# Salmo salar habp2, Hyaluronan-binding protein 2 isoform X1

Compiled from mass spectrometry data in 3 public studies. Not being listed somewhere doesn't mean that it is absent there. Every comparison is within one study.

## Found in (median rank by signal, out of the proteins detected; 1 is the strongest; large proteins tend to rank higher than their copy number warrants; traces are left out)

  blood serum | #43 of 440 (1 study)
  blood plasma | #66 of 370 (1 study)
  pituitary gland | #4200 of 9400 (1 study)
  medulla oblongata | #6200 of 9100 (1 study)
  telencephalon | #6600 of 9700 (1 study)